== Phosphodiesterase (PDE4D), Sus scrofa ==

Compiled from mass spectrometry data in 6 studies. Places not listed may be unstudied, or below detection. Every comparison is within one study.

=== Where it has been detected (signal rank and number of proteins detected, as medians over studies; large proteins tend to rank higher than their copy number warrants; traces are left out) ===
- right ventricle [#2600 of 5000 (1 study)]
- left ventricle [#2600 of 5000 (1 study)]
- right atrium [#2900 of 5200 (1 study)]
- caudate nucleus [#3000 of 5100 (1 study)]
- left atrium [#3100 of 5200 (1 study)]
- longissimus dorsi muscle [#3100 of 5100 (1 study)]
- pancreas [#3600 of 6500 (2 studies, 3400 to 3700)]
- pituitary gland [#4400 of 6400 (1 study)]

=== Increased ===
- longissimus dorsi muscle of small-body Lijiang pigs | 6 months vs 0 months old, small-body Lijiang pigs | 1.5-fold (n=3)